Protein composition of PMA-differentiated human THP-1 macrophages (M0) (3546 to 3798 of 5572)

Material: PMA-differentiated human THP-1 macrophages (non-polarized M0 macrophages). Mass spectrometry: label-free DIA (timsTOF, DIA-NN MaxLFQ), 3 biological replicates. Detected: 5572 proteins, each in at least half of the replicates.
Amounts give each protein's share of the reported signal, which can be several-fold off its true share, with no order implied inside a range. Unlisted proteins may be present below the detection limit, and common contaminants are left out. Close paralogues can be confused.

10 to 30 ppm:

| gene | protein id | name |
| --- | --- | --- |
| ACSL5 | Q9ULC5 | Long-chain-fatty-acid--CoA ligase 5 |
| ACSS1 | Q9NUB1 | Acetyl-coenzyme A synthetase 2-like, mitochondrial |
| ACTR10 | Q9NZ32 | Actin-related protein 10 |
| ACYP2 | P14621 | Acylphosphatase-2 |
| ADNP | Q9H2P0 | Activity-dependent neuroprotector homeobox protein |
| AGTRAP | Q6RW13 | Type-1 angiotensin II receptor-associated protein |
| AKAP17A | Q02040 | A-kinase anchor protein 17A |
| AKAP8 | O43823 | A-kinase anchor protein 8 |
| ALG1 | Q9BT22 | Chitobiosyldiphosphodolichol beta-mannosyltransferase |
| AMACR | Q9UHK6 | Alpha-methylacyl-CoA racemase |
| ANAPC2 | Q9UJX6 | Anaphase-promoting complex subunit 2 |
| ANKLE2 | Q86XL3 | Ankyrin repeat and LEM domain-containing protein 2 |
| ANTXR2 | P58335 | Anthrax toxin receptor 2 |
| ARFGEF1 | Q9Y6D6 | Brefeldin A-inhibited guanine nucleotide-exchange protein 1 |
| ARFIP2 | P53365 | Arfaptin-2 |
| ARHGAP32 | A7KAX9 | Rho GTPase-activating protein 32 |
| ARID1B | Q8NFD5 | AT-rich interactive domain-containing protein 1B |
| ASDURF | L0R819 | ASNSD1 upstream open reading frame protein |
| ATPAF2 | Q8N5M1 | ATP synthase mitochondrial F1 complex assembly factor 2 |
| BECN1 | Q14457 | Beclin-1 |
| BET1 | O15155 | BET1 homolog |
| BIN1 | O00499 | Myc box-dependent-interacting protein 1 |
| BORCS6 | Q96GS4 | BLOC-1-related complex subunit 6 |
| BRD2 | P25440 | Bromodomain-containing protein 2 |
| BST2 | Q10589 | Bone marrow stromal antigen 2 |
| C11orf98 | E9PRG8 | Uncharacterized protein C11orf98 |
| C2 | P06681 | Complement C2 |
| CASP7 | P55210 | Caspase-7 |
| CCDC51 | Q96ER9 | Mitochondrial potassium channel |
| CCDC88B | A6NC98 | Coiled-coil domain-containing protein 88B |
| CCDC97 | Q96F63 | Coiled-coil domain-containing protein 97 |
| CCNH | P51946 | Cyclin-H |
| CD99 | P14209 | CD99 antigen |
| CDC27 | P30260 | Cell division cycle protein 27 homolog |
| CDK7 | P50613 | Cyclin-dependent kinase 7 |
| CENPC | Q03188 | Centromere protein C |
| CGGBP1 | Q9UFW8 | CGG triplet repeat-binding protein 1 |
| CHD2 | O14647 | Chromodomain-helicase-DNA-binding protein 2 |
| CHMP5 | Q9NZZ3 | Charged multivesicular body protein 5 |
| CIB1 | Q99828 | Calcium and integrin-binding protein 1 |
| CIC | Q96RK0 | Protein capicua homolog |
| CLEC11A | Q9Y240 | C-type lectin domain family 11 member A |
| CLEC3B | P05452 | Tetranectin |
| CMC1 | Q7Z7K0 | COX assembly mitochondrial protein homolog |
| CMC4 | P56277 | Cx9C motif-containing protein 4 |
| CNOT10 | Q9H9A5 | CCR4-NOT transcription complex subunit 10 |
| COA7 | Q96BR5 | Cytochrome c oxidase assembly factor 7 |
| COG2 | Q14746 | Conserved oligomeric Golgi complex subunit 2 |
| COG6 | Q9Y2V7 | Conserved oligomeric Golgi complex subunit 6 |
| COMMD9 | Q9P000 | COMM domain-containing protein 9 |
| CRLF3 | Q8IUI8 | Cytokine receptor-like factor 3 |
| CUX1 | Q13948 | Protein CASP |
| CWC22 | Q9HCG8 | Pre-mRNA-splicing factor CWC22 homolog |
| CYTH1 | Q15438 | Cytohesin-1 |
| DAP | P51397 | Death-associated protein 1 |
| DDX20 | Q9UHI6 | Probable ATP-dependent RNA helicase DDX20 |
| DDX51 | Q8N8A6 | ATP-dependent RNA helicase DDX51 |
| DEGS1 | O15121 | Sphingolipid delta(4)-desaturase DES1 |
| DIRAS1 | O95057 | GTP-binding protein Di-Ras1 |
| DPYD | Q12882 | Dihydropyrimidine dehydrogenase [NADP(+)] |
| E2F4 | Q16254 | Transcription factor E2F4 |
| EDEM3 | Q9BZQ6 | ER degradation-enhancing alpha-mannosidase-like protein 3 |
| EEFSEC | P57772 | Selenocysteine-specific elongation factor |
| EIF4G3 | O43432 | Eukaryotic translation initiation factor 4 gamma 3 |
| ELAC2 | Q9BQ52 | Zinc phosphodiesterase ELAC protein 2 |
| ELF1 | P32519 | ETS-related transcription factor Elf-1 |
| EML3 | Q32P44 | Echinoderm microtubule-associated protein-like 3 |
| EPB41L3 | Q9Y2J2 | Band 4.1-like protein 3 |
| ERCC3 | P19447 | General transcription and DNA repair factor IIH helicase/translocase subunit XPB |
| EXOC3 | O60645 | Exocyst complex component 3 |
| EXOSC3 | Q9NQT5 | Exosome complex component RRP40 |
| FAM20B | O75063 | Glycosaminoglycan xylosylkinase |
| FAM91A1 | Q658Y4 | Protein FAM91A1 |
| FAR1 | Q8WVX9 | Fatty acyl-CoA reductase 1 |
| FASTKD5 | Q7L8L6 | FAST kinase domain-containing protein 5, mitochondrial |
| FBXO22 | Q8NEZ5 | F-box only protein 22 |
| FCHO2 | Q0JRZ9 | F-BAR domain only protein 2 |
| FGR | P09769 | Tyrosine-protein kinase Fgr |
| FIG4 | Q92562 | Polyphosphoinositide phosphatase |
| FRMD8 | Q9BZ67 | FERM domain-containing protein 8 |
| FSAF1 | Q8NDD1 | 40S small subunit processome assembly factor 1 |
| FXN | Q16595 | Frataxin, mitochondrial |
| GALE | Q14376 | UDP-glucose 4-epimerase |
| GATC | O43716 | Glutamyl-tRNA(Gln) amidotransferase subunit C, mitochondrial |
| GEMIN5 | Q8TEQ6 | Gem-associated protein 5 |
| GET4 | Q7L5D6 | Golgi to ER traffic protein 4 homolog |
| GLRX | P35754 | Glutaredoxin-1 |
| GLTP | Q9NZD2 | Glycolipid transfer protein |
| GMEB2 | Q9UKD1 | Glucocorticoid modulatory element-binding protein 2 |
| GMPPA | Q96IJ6 | Mannose-1-phosphate guanylyltransferase regulatory subunit alpha |
| GNG10 | P50151 | Guanine nucleotide-binding protein G(I)/G(S)/G(O) subunit gamma-10 |
| GOLGA2 | Q08379 | Golgin subfamily A member 2 |
| GON7 | Q9BXV9 | EKC/KEOPS complex subunit GON7 |
| GSK3A | P49840 | Glycogen synthase kinase-3 alpha |
| GTF3C4 | Q9UKN8 | General transcription factor 3C polypeptide 4 |
| HCK | P08631 | Tyrosine-protein kinase HCK |
| HDDC2 | Q7Z4H3 | 5'-deoxynucleotidase HDDC2 |
| HOOK3 | Q86VS8 | Protein Hook homolog 3 |
| HSF1 | Q00613 | Heat shock factor protein 1 |
| IFT25 | Q9Y547 | Intraflagellar transport protein 25 homolog |
| IGFBP2 | P18065 | Insulin-like growth factor-binding protein 2 |
| INTS15 | Q96N11 | Integrator complex subunit 15 |
| INTS5 | Q6P9B9 | Integrator complex subunit 5 |
| ITGA6 | P23229 | Integrin alpha-6 |
| ITSN2 | Q9NZM3 | Intersectin-2 |
| KANK2 | Q63ZY3 | KN motif and ankyrin repeat domain-containing protein 2 |
| KATNA1 | O75449 | Katanin p60 ATPase-containing subunit A1 |
| KRI1 | Q8N9T8 | Protein KRI1 homolog |
| KTI12 | Q96EK9 | Protein KTI12 homolog |
| LAMTOR5 | O43504 | Ragulator complex protein LAMTOR5 |
| LIG4 | P49917 | DNA ligase 4 |
| LONP2 | Q86WA8 | Lon protease homolog 2, peroxisomal |
| LRSAM1 | Q6UWE0 | E3 ubiquitin-protein ligase LRSAM1 |
| LST1 | O00453 | Leukocyte-specific transcript 1 protein |
| LTV1 | Q96GA3 | Protein LTV1 homolog |
| LYRM2 | Q9NU23 | LYR motif-containing protein 2 |
| LZTFL1 | Q9NQ48 | Leucine zipper transcription factor-like protein 1 |
| MCMBP | Q9BTE3 | Mini-chromosome maintenance complex-binding protein |
| MERTK | Q12866 | Tyrosine-protein kinase Mer |
| METTL3 | Q86U44 | N(6)-adenosine-methyltransferase catalytic subunit METTL3 |
| MIEF1 | L0R8F8 | Mitochondrial ribosome and complex I assembly factor AltMIEF1 |
| MOCS3 | O95396 | Adenylyltransferase and sulfurtransferase MOCS3 |
| MRPS17 | Q9Y2R5 | Small ribosomal subunit protein uS17m |
| MRPS34 | P82930 | Small ribosomal subunit protein mS34 |
| MTMR9 | Q96QG7 | Myotubularin-related protein 9 |
| MYO5A | Q9Y4I1 | Unconventional myosin-Va |
| NAA35 | Q5VZE5 | N-alpha-acetyltransferase 35, NatC auxiliary subunit |
| NARS2 | Q96I59 | Asparaginyl-tRNA synthetase |
| NAT1 | P18440 | Arylamine N-acetyltransferase 1 |
| NBN | O60934 | Nibrin |
| NCBP3 | Q53F19 | Nuclear cap-binding protein subunit 3 |
| NDUFAF1 | Q9Y375 | Complex I intermediate-associated protein 30, mitochondrial |
| NECAP1 | Q8NC96 | Adaptin ear-binding coat-associated protein 1 |
| NEPRO | Q6NW34 | Nucleolus and neural progenitor protein |
| NF1 | P21359 | Neurofibromin |
| NLE1 | Q9NVX2 | Notchless protein homolog 1 |
| NMD3 | Q96D46 | 60S ribosomal export protein NMD3 |
| NOB1 | Q9ULX3 | RNA-binding protein NOB1 |
| NOL6 | Q9H6R4 | Nucleolar protein 6 |
| NOSIP | Q9Y314 | Nitric oxide synthase-interacting protein |
| NSUN5 | Q96P11 | 28S rRNA (cytosine-C(5))-methyltransferase |
| NT5C | Q8TCD5 | 5'(3')-deoxyribonucleotidase, cytosolic type |
| NUDT16L1 | Q9BRJ7 | Tudor-interacting repair regulator protein |
| NXT2 | Q9NPJ8 | NTF2-related export protein 2 |
| OCIAD2 | Q56VL3 | OCIA domain-containing protein 2 |
| OSBPL1A | Q9BXW6 | Oxysterol-binding protein-related protein 1 |
| PATL1 | Q86TB9 | Protein PAT1 homolog 1 |
| PDPK1 | O15530 | 3-phosphoinositide-dependent protein kinase 1 |
| PIK3R4 | Q99570 | Phosphoinositide 3-kinase regulatory subunit 4 |
| PIP4K2B | P78356 | Phosphatidylinositol 5-phosphate 4-kinase type-2 beta |
| PLEKHF1 | Q96S99 | Pleckstrin homology domain-containing family F member 1 |
| PM20D2 | Q8IYS1 | Xaa-Arg dipeptidase |
| PNKP | Q96T60 | Bifunctional polynucleotide phosphatase/kinase |
| POGLUT3 | Q7Z4H8 | Protein O-glucosyltransferase 3 |
| POLD2 | P49005 | DNA polymerase delta subunit 2 |
| POLR1F | Q3B726 | DNA-directed RNA polymerase I subunit RPA43 |
| POLR3A | O14802 | DNA-directed RNA polymerase III subunit RPC1 |
| POLRMT | O00411 | DNA-directed RNA polymerase, mitochondrial |
| PPM1L | Q5SGD2 | Protein phosphatase 1L |
| PPP1R9B | Q96SB3 | Neurabin-2 |
| PREX1 | Q8TCU6 | Phosphatidylinositol 3,4,5-trisphosphate-dependent Rac exchanger 1 protein |
| PRKCB | P05771 | Protein kinase C beta type |
| PRPS2 | P11908 | Ribose-phosphate pyrophosphokinase 2 |
| PSMB5 | P28074 | Proteasome subunit beta type-5 |
| PTPA | Q15257 | Serine/threonine-protein phosphatase 2A activator |
| PTPN2 | P17706 | Tyrosine-protein phosphatase non-receptor type 2 |
| PTTG1IP | P53801 | Pituitary tumor-transforming gene 1 protein-interacting protein |
| PUM1 | Q14671 | Pumilio homolog 1 |
| PYCR3 | Q53H96 | Pyrroline-5-carboxylate reductase 3 |
| RAB22A | Q9UL26 | Ras-related protein Rab-22A |
| RAB34 | Q9BZG1 | Ras-related protein Rab-34 |
| REL | Q04864 | Proto-oncogene c-Rel |
| RELCH | Q9P260 | RAB11-binding protein RELCH |
| REPS1 | Q96D71 | RalBP1-associated Eps domain-containing protein 1 |
| RFC4 | P35249 | Replication factor C subunit 4 |
| RHBDF2 | Q6PJF5 | Inactive rhomboid protein 2 |
| RING1 | Q06587 | E3 ubiquitin-protein ligase RING1 |
| RMC1 | Q96DM3 | Regulator of MON1-CCZ1 complex |
| RNF113A | O15541 | E3 ubiquitin-protein ligase RNF113A |
| RPP25 | Q9BUL9 | Ribonuclease P protein subunit p25 |
| RRM2 | P31350 | Ribonucleoside-diphosphate reductase subunit M2 |
| RRM2B | Q7LG56 | Ribonucleoside-diphosphate reductase subunit M2 B |
| RUFY2 | Q8WXA3 | RUN and FYVE domain-containing protein 2 |
| SBNO1 | A3KN83 | Protein strawberry notch homolog 1 |
| SCLY | Q96I15 | Selenocysteine lyase |
| SDF4 | Q9BRK5 | 45 kDa calcium-binding protein |
| SELENOH | Q8IZQ5 | Selenoprotein H |
| SERPINB2 | P05120 | Plasminogen activator inhibitor 2 |
| SERPINF1 | P36955 | Pigment epithelium-derived factor |
| SETD7 | Q8WTS6 | Histone-lysine N-methyltransferase SETD7 |
| SHC1 | P29353 | SHC-transforming protein 1 |
| SKIC2 | Q15477 | Superkiller complex protein 2 |
| SKIC3 | Q6PGP7 | Superkiller complex protein 3 |
| SLC25A15 | Q9Y619 | Mitochondrial ornithine transporter 1 |
| SLC35F6 | Q8N357 | Solute carrier family 35 member F6 |
| SLC4A1AP | Q9BWU0 | Kanadaptin |
| SLC4A2 | P04920 | Anion exchange protein 2 |
| SLFN11 | Q7Z7L1 | Schlafen family member 11 |
| SMAP | O00193 | Small acidic protein |
| SMC4 | Q9NTJ3 | Structural maintenance of chromosomes protein 4 |
| SNCB | Q16143 | Beta-synuclein |
| SNX17 | Q15036 | Sorting nexin-17 |
| SPARC | P09486 | SPARC |
| SPOUT1 | Q5T280 | 28S rRNA (uridine-N(3))-methyltransferase |
| SREK1 | Q8WXA9 | Splicing regulatory glutamine/lysine-rich protein 1 |
| ST14 | Q9Y5Y6 | Suppressor of tumorigenicity 14 protein |
| STBD1 | O95210 | Starch-binding domain-containing protein 1 |
| STK26 | Q9P289 | Serine/threonine-protein kinase 26 |
| STRIP1 | Q5VSL9 | Striatin-interacting protein 1 |
| STX18 | Q9P2W9 | Syntaxin-18 |
| STX5 | Q13190 | Syntaxin-5 |
| SUGP2 | Q8IX01 | SURP and G-patch domain-containing protein 2 |
| SURF1 | Q15526 | Surfeit locus protein 1 |
| TAMM41 | Q96BW9 | Phosphatidate cytidylyltransferase, mitochondrial |
| TANGO2 | Q6ICL3 | Transport and Golgi organization protein 2 homolog |
| TEFM | Q96QE5 | Transcription elongation factor, mitochondrial |
| TFB2M | Q9H5Q4 | Dimethyladenosine transferase 2, mitochondrial |
| TMEM177 | Q53S58 | Transmembrane protein 177 |
| TMUB1 | Q9BVT8 | Transmembrane and ubiquitin-like domain-containing protein 1 |
| TNFAIP2 | Q03169 | Tumor necrosis factor alpha-induced protein 2 |
| TOP2A | P11388 | DNA topoisomerase 2-alpha |
| TOX4 | O94842 | TOX high mobility group box family member 4 |
| TRADD | Q15628 | Tumor necrosis factor receptor type 1-associated DEATH domain protein |
| TRIM56 | Q9BRZ2 | E3 ubiquitin-protein ligase TRIM56 |
| TRMT1L | Q7Z2T5 | tRNA (guanine(27)-N(2))-dimethyltransferase |
| TRRAP | Q9Y4A5 | Transformation/transcription domain-associated protein |
| TSSC4 | Q9Y5U2 | U5 small nuclear ribonucleoprotein TSSC4 |
| TTC39C | Q8N584 | Tetratricopeptide repeat protein 39C |
| TUT7 | Q5VYS8 | Terminal uridylyltransferase 7 |
| UBE2H | P62256 | Ubiquitin-conjugating enzyme E2 H |
| UFSP2 | Q9NUQ7 | Ufm1-specific protease 2 |
| UPF2 | Q9HAU5 | Regulator of nonsense transcripts 2 |
| UPF3B | Q9BZI7 | Regulator of nonsense transcripts 3B |
| UQCC4 | Q4G0I0 | Ubiquinol-cytochrome c reductase complex assembly factor 4 |
| UTP14A | Q9BVJ6 | U3 small nucleolar RNA-associated protein 14 homolog A |
| UTP3 | Q9NQZ2 | Something about silencing protein 10 |
| UTP4 | Q969X6 | U3 small nucleolar RNA-associated protein 4 homolog |
| VMA12 | Q8N511 | Vacuolar ATPase assembly protein VMA12 |
| VPS28 | Q9UK41 | Vacuolar protein sorting-associated protein 28 homolog |
| VTI1A | Q96AJ9 | Vesicle transport through interaction with t-SNAREs homolog 1A |
| WDR44 | Q5JSH3 | WD repeat-containing protein 44 |
| WDR55 | Q9H6Y2 | WD repeat-containing protein 55 |
| WIPI1 | Q5MNZ9 | WD repeat domain phosphoinositide-interacting protein 1 |
| WRNIP1 | Q96S55 | ATPase WRNIP1 |
| WTAP | Q15007 | Pre-mRNA-splicing regulator WTAP |
| YIPF5 | Q969M3 | Protein YIPF5 |
| YY1 | P25490 | Transcriptional repressor protein YY1 |
| ZC3H4 | Q9UPT8 | Zinc finger CCCH domain-containing protein 4 |
| ZC3H7A | Q8IWR0 | Zinc finger CCCH domain-containing protein 7A |
| ZC3HC1 | Q86WB0 | Zinc finger C3HC-type protein 1 |
| ZFAND6 | Q6FIF0 | AN1-type zinc finger protein 6 |
| ZMIZ1 | Q9ULJ6 | Zinc finger MIZ domain-containing protein 1 |
| ZPR1 | O75312 | Zinc finger protein ZPR1 |